**Proteins near TurboID-tagged IFNAR1 in unstimulated human MRC-5/hTERT lung fibroblasts**

IFNAR1 is one of the two chains of the type I interferon receptor and carries the kinase TYK2. Human lung fibroblasts immortalised with hTERT stably expressed IFNAR1 fused to the biotin ligase TurboID, which tags proteins within tens of nanometres once biotin is added. Biotin was given for 15 min without interferon, and biotinylated proteins were captured on streptavidin beads. The comparison is a TurboID-GFP anchored to the plasma membrane by the Lyn11 signal, so generic membrane labelling cancels out.

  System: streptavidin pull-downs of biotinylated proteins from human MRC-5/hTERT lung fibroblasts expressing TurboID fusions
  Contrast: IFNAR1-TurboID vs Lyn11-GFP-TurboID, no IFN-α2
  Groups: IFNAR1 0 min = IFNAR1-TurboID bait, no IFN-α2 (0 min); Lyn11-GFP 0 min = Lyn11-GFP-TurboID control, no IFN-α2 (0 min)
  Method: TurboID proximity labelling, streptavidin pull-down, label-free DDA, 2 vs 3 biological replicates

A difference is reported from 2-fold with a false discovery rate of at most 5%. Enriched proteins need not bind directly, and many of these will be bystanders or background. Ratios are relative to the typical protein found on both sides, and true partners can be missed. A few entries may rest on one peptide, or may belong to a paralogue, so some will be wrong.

Of 606 proteins compared, 194 were enriched.

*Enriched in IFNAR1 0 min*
SRPRA (Signal recognition particle receptor subunit alpha): 140×, 2/2 agree; PIK3C2A (Phosphatidylinositol 4-phosphate 3-kinase C2 domain-containing subunit alpha): 100×, 2/2 agree; SEC24B (Protein transport protein Sec24B): 82×, 2/2 agree; LBR (Delta(14)-sterol reductase LBR): 67×, 2/2 agree; SRPRB (Signal recognition particle receptor subunit beta): 46×, 2/2 agree; KPNB1 (Importin subunit beta-1): 45×, 2/2 agree; GORASP2 (Golgi reassembly-stacking protein 2): 43×, 2/2 agree; APPL1 (DCC-interacting protein 13-alpha): 42×, 2/2 agree; STAM (Signal transducing adapter molecule 1): 41×, 2/2 agree; SEC22B (Vesicle-trafficking protein SEC22b): 36×, 2/2 agree; HGS (Hepatocyte growth factor-regulated tyrosine kinase substrate): 31×, 2/2 agree; NAT10 (RNA cytidine acetyltransferase): 29×, 2/2 agree; WASHC5 (WASH complex subunit 5): 26×, 2/2 agree; BMP2K (BMP-2-inducible protein kinase): 24×, 2/2 agree.
PPIA (Peptidyl-prolyl cis-trans isomerase A): 22×, 2/2 agree; IGF2BP3 (Insulin-like growth factor 2 mRNA-binding protein 3): 22×, 2/2 agree; BET1L (BET1-like protein): 20×, 2/2 agree; GOLGA5 (Golgin subfamily A member 5): 19×, 2/2 agree; MBOAT7 (Membrane-bound acylglycerophosphatidylinositol O-acyltransferase MBOAT7): 19×, 2/2 agree; PFN1 (Profilin-1): 19×, 2/2 agree; AFTPH (Aftiphilin): 18×, 2/2 agree; WASHC4 (WASH complex subunit 4): 18×, 2/2 agree; TMF1 (TATA element modulatory factor): 18×, 2/2 agree; BLTP3B (Bridge-like lipid transfer protein family member 3B): 17×, 2/2 agree; COL1A2 (Collagen alpha-2(I) chain): 17×, 2/2 agree; PC (Pyruvate carboxylase, mitochondrial): 17×, 2/2 agree; FKBP15 (FK506-binding protein 15): 17×, 2/2 agree; FLOT2 (Flotillin-2): 15×, 2/2 agree.
SEC23A (Protein transport protein Sec23A): 14×, 2/2 agree; COL3A1 (Collagen alpha-1(III) chain): 14×, 2/2 agree; RPL32 (Large ribosomal subunit protein eL32): 14×, 2/2 agree; DNAJC13 (DnaJ homolog subfamily C member 13): 14×, 2/2 agree; RAB11FIP5 (Rab11 family-interacting protein 5): 12×, 2/2 agree; ATP9A (Probable phospholipid-transporting ATPase IIA): 12×, 2/2 agree; RPS16 (Small ribosomal subunit protein uS9): 12×, 2/2 agree; RPL23A (Large ribosomal subunit protein uL23): 11×, 2/2 agree; APPL2 (DCC-interacting protein 13-beta): 9.8×, 2/2 agree; CKAP4 (Cytoskeleton-associated protein 4): 9.7×, 2/2 agree; RNF121 (E3 ubiquitin ligase RNF121): 9.3×, 2/2 agree; RTN4 (Reticulon-4): 8.8×, 2/2 agree; ATP7A (Copper-transporting ATPase 1): 8.5×, 2/2 agree; COL1A1 (Collagen alpha-1(I) chain): 8.5×, 2/2 agree.
WASHC2C (WASH complex subunit 2C): 8.4×, 2/2 agree; ENO1 (Alpha-enolase): 8.4×, 2/2 agree; YWHAZ (14-3-3 protein zeta/delta): 8.2×, 2/2 agree; ACACA (Acetyl-CoA carboxylase 1): 8.2×, 2/2 agree; VAPA (Vesicle-associated membrane protein-associated protein A): 8.1×, 2/2 agree; PDHA1 (Pyruvate dehydrogenase E1 component subunit alpha, somatic form, mitochondrial): 8×, 2/2 agree; INTS4 (Integrator complex subunit 4): 7.9×, 2/2 agree; GOLGA4 (Golgin subfamily A member 4): 7.8×, 2/2 agree; GOPC (Golgi-associated PDZ and coiled-coil motif-containing protein): 7.7×, 2/2 agree; NUP214 (Nuclear pore complex protein Nup214): 7.6×, 2/2 agree; GULP1 (PTB domain-containing engulfment adapter protein 1): 7.6×, 2/2 agree; DYNC1H1 (Cytoplasmic dynein 1 heavy chain 1): 7.5×, 2/2 agree; FAU (Ubiquitin-like FUBI-ribosomal protein eS30 fusion protein): 7.4×, 2/2 agree; AGFG1 (Arf-GAP domain and FG repeat-containing protein 1): 7.4×, 2/2 agree.
TGM2 (Protein-glutamine gamma-glutamyltransferase 2): 7.4×, 2/2 agree; RPL26 (Large ribosomal subunit protein uL24): 7.3×, 2/2 agree; GAPDH (Glyceraldehyde-3-phosphate dehydrogenase): 7.2×, 2/2 agree; NBEAL1 (Neurobeachin-like protein 1): 7×, 2/2 agree; FSCN1 (Fascin): 6.7×, 2/2 agree; RPL39 (Large ribosomal subunit protein eL39): 6.7×, 2/2 agree; H2AC11 (Histone H2A type 1): 6.6×, 2/2 agree; HSPB1 (Heat shock protein beta-1): 6.5×, 2/2 agree; RPL24 (Large ribosomal subunit protein eL24): 6.3×, 2/2 agree; WASHC2A (WASH complex subunit 2A): 6.2×, 2/2 agree; STIM1 (Stromal interaction molecule 1): 5.8×, 2/2 agree; H4C1 (Histone H4): 5.7×, 2/2 agree; RPL14 (Large ribosomal subunit protein eL14): 5.7×, 2/2 agree; ZFYVE16 (Zinc finger FYVE domain-containing protein 16): 5.6×, 2/2 agree.
ZFYVE9 (Zinc finger FYVE domain-containing protein 9): 5.4×, 2/2 agree; ARHGAP1 (Rho GTPase-activating protein 1): 5.4×, 2/2 agree; IGFBP5 (Insulin-like growth factor-binding protein 5): 5.4×, 2/2 agree; FLNC (Filamin-C): 5.2×, 2/2 agree; RPL29 (Large ribosomal subunit protein eL29): 5.1×, 2/2 agree; CORO1B (Coronin-1B): 5.1×, 2/2 agree; LDHA (L-lactate dehydrogenase A chain): 4.9×, 2/2 agree; RAB11FIP1 (Rab11 family-interacting protein 1): 4.5×, 2/2 agree; B2M (Beta-2-microglobulin): 4.5×, 2/2 agree; RALGAPB (Ral GTPase-activating protein subunit beta): 4.5×, 2/2 agree; HSPG2 (Basement membrane-specific heparan sulfate proteoglycan core protein): 4.5×, 2/2 agree; AHNAK2 (Protein AHNAK2): 4.4×, 2/2 agree; COPA (Coatomer subunit alpha): 4.4×, 2/2 agree; H2BC14 (Histone H2B type 1-M): 4.4×, 2/2 agree.
SYTL4 (Synaptotagmin-like protein 4): 4.4×, 2/2 agree; MYO6 (Unconventional myosin-VI): 4.3×, 2/2 agree; RPS24 (Small ribosomal subunit protein eS24): 4.2×, 2/2 agree; LMNA (Prelamin-A/C): 4.2×, 2/2 agree; PICALM (Phosphatidylinositol-binding clathrin assembly protein): 4.2×, 2/2 agree; TNC (Tenascin): 4.2×, 2/2 agree; ACOT7 (Cytosolic acyl coenzyme A thioester hydrolase): 4.1×, 2/2 agree; ACTG1 (Actin, cytoplasmic 2): 4.1×, 2/2 agree; RPS8 (Small ribosomal subunit protein eS8): 3.9×, 2/2 agree; LGALS1 (Galectin-1): 3.9×, 2/2 agree; HSPA8 (Heat shock cognate 71 kDa protein): 3.9×, 2/2 agree; EPN2 (Epsin-2): 3.8×, 2/2 agree; COTL1 (Coactosin-like protein): 3.8×, 2/2 agree; MB21D2 (Nucleotidyltransferase MB21D2): 3.8×, 2/2 agree.
TPD52L2 (Tumor protein D54): 3.7×, 2/2 agree; CFL1 (Cofilin-1): 3.7×, 2/2 agree; VIM (Vimentin): 3.5×, 2/2 agree; PLEC (Plectin): 3.5×, 2/2 agree; SNX1 (Sorting nexin-1): 3.5×, 2/2 agree; FN1 (Fibronectin): 3.5×, 2/2 agree; SNX17 (Sorting nexin-17): 3.5×, 2/2 agree; XPR1 (Solute carrier family 53 member 1): 3.3×, 2/2 agree; RPL28 (Large ribosomal subunit protein eL28): 3.2×, 2/2 agree; MYADM (Myeloid-associated differentiation marker): 3.2×, 2/2 agree; PRDX1 (Peroxiredoxin-1): 3.2×, 2/2 agree; RPL18 (Large ribosomal subunit protein eL18): 3.2×, 2/2 agree; RPL27A (Large ribosomal subunit protein uL15): 3.2×, 2/2 agree; ATP5F1A (ATP synthase F(1) complex subunit alpha, mitochondrial): 3.1×, 2/2 agree.
RPL17 (Large ribosomal subunit protein uL22): 3.1×, 2/2 agree; H3C1 (Histone H3.1): 3.1×, 2/2 agree; RPL18A (Large ribosomal subunit protein eL20): 3×, 2/2 agree; RAB3B (Ras-related protein Rab-3B): 2.9×, 2/2 agree; SCAMP1 (Secretory carrier-associated membrane protein 1): 2.9×, 2/2 agree; SYNRG (Synergin gamma): 2.9×, 2/2 agree; CLINT1 (Clathrin interactor 1): 2.9×, 2/2 agree; AP3D1 (AP-3 complex subunit delta-1): 2.8×, 2/2 agree; ARF4 (ADP-ribosylation factor 4): 2.8×, 2/2 agree; IGF2R (Cation-independent mannose-6-phosphate receptor): 2.8×, 2/2 agree; TUBB6 (Tubulin beta-6 chain): 2.8×, 2/2 agree; TUBB4B (Tubulin beta-4B chain): 2.7×, 2/2 agree; ARCN1 (Coatomer subunit delta): 2.7×, 2/2 agree; RPL8 (Large ribosomal subunit protein uL2): 2.6×, 2/2 agree.
EEF1A1 (Elongation factor 1-alpha 1): 2.6×, 2/2 agree; PRDX6 (Peroxiredoxin-6): 2.6×, 2/2 agree; ITSN1 (Intersectin-1): 2.5×, 2/2 agree; EIF4A1 (Eukaryotic initiation factor 4A-I): 2.4×, 2/2 agree; TUBB (Tubulin beta chain): 2.4×, 2/2 agree; ACTN1 (Alpha-actinin-1): 2.4×, 2/2 agree; SERPINH1 (Serpin H1): 2.3×, 2/2 agree; OCRL (Inositol polyphosphate 5-phosphatase OCRL): 2.3×, 2/2 agree; TUBA1B (Tubulin alpha-1B chain): 2.3×, 2/2 agree; EPS15L1 (Epidermal growth factor receptor substrate 15-like 1): 2.2×, 2/2 agree; EPS15 (Epidermal growth factor receptor substrate 15): 2.1×, 2/2 agree; RPL9 (Large ribosomal subunit protein uL6): 2×, 2/2 agree.

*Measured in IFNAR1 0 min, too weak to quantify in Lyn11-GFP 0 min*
IFNAR1 (Interferon alpha/beta receptor 1): 2/2 replicates; ARFGEF1 (Brefeldin A-inhibited guanine nucleotide-exchange protein 1): 2/2 replicates; UGGT1 (UDP-glucose:glycoprotein glucosyltransferase 1): 2/2 replicates; BAG2 (BAG family molecular chaperone regulator 2): 2/2 replicates; RRBP1 (Ribosome-binding protein 1): 2/2 replicates; USO1 (General vesicular transport factor p115): 2/2 replicates; MIA3 (Transport and Golgi organization protein 1 homolog): 2/2 replicates; RBM14 (RNA-binding protein 14): 2/2 replicates; FKBP7 (Peptidyl-prolyl cis-trans isomerase FKBP7): 2/2 replicates; EMD (Emerin): 2/2 replicates; ERO1A (ERO1-like protein alpha): 2/2 replicates; ERLIN2 (Erlin-2): 2/2 replicates; PRDX4 (Peroxiredoxin-4): 2/2 replicates; AP4M1 (AP-4 complex subunit mu-1): 2/2 replicates; TMTC3 (Protein O-mannosyl-transferase TMTC3): 2/2 replicates; GANAB (Neutral alpha-glucosidase AB): 2/2 replicates; BCAP31 (B-cell receptor-associated protein 31): 2/2 replicates; MTDH (Protein LYRIC): 2/2 replicates; AP4E1 (AP-4 complex subunit epsilon-1): 2/2 replicates.
ARFGEF2 (Brefeldin A-inhibited guanine nucleotide-exchange protein 2): 2/2 replicates; P4HB (Protein disulfide-isomerase): 2/2 replicates; TMPO (Lamina-associated polypeptide 2, isoforms beta/gamma): 2/2 replicates; LRBA (Lipopolysaccharide-responsive and beige-like anchor protein): 2/2 replicates; PIGO (GPI ethanolamine phosphate transferase 3, catalytic subunit): 2/2 replicates; RABL6 (Rab-like protein 6): 2/2 replicates; STAM2 (Signal transducing adapter molecule 2): 2/2 replicates; LMAN2L (VIP36-like protein): 2/2 replicates; PDIA3 (Protein disulfide-isomerase A3): 2/2 replicates; SOAT1 (Sterol O-acyltransferase 1): 2/2 replicates; MON2 (Protein MON2 homolog): 2/2 replicates; SULF2 (Extracellular sulfatase Sulf-2): 2/2 replicates; SPCS3 (Signal peptidase complex subunit 3): 2/2 replicates; PTPN1 (Tyrosine-protein phosphatase non-receptor type 1): 2/2 replicates; WASH3P (Putative WAS protein family homolog 3): 2/2 replicates; SEC23IP (SEC23-interacting protein): 2/2 replicates; WDR1 (WD repeat-containing protein 1): 2/2 replicates; ERLIN1 (Erlin-1): 2/2 replicates; MVP (Major vault protein): 2/2 replicates.
P3H2 (Prolyl 3-hydroxylase 2): 2/2 replicates; STBD1 (Starch-binding domain-containing protein 1): 2/2 replicates; COG1 (Conserved oligomeric Golgi complex subunit 1): 2/2 replicates; RELCH (RAB11-binding protein RELCH): 2/2 replicates; ANXA5 (Annexin A5): 2/2 replicates; ERLEC1 (Endoplasmic reticulum lectin 1): 2/2 replicates; SLC30A6 (Zinc transporter 6): 2/2 replicates; VAPB (Vesicle-associated membrane protein-associated protein B/C): 2/2 replicates; STX5 (Syntaxin-5): 2/2 replicates; CANX (Calnexin): 2/2 replicates; CISD2 (CDGSH iron-sulfur domain-containing protein 2): 2/2 replicates; RPL34 (Large ribosomal subunit protein eL34): 2/2 replicates; MIA2 (Melanoma inhibitory activity protein 2): 2/2 replicates; USP8 (Ubiquitin carboxyl-terminal hydrolase 8): 2/2 replicates; HSP90AA1 (Heat shock protein HSP 90-alpha): 2/2 replicates; COL18A1 (Collagen alpha-1(XVIII) chain): 2/2 replicates; ARL8B (ADP-ribosylation factor-like protein 8B): 2/2 replicates; CLCC1 (Chloride channel CLIC-like protein 1): 2/2 replicates.

The enriched proteins are mostly from the secretory route: the signal-recognition-particle receptor (SRPRA, SRPRB), COPII and Golgi factors (SEC24B, SEC22B, GORASP2, USO1, MIA3) and ER folding enzymes (UGGT1, ERO1A, PDIA3, PRDX4). Endosomal sorting proteins such as STAM, HGS and WASH complex subunits also stand out. Much of this probably reflects newly made receptor passing through the ER and Golgi, rather than contacts at the cell surface.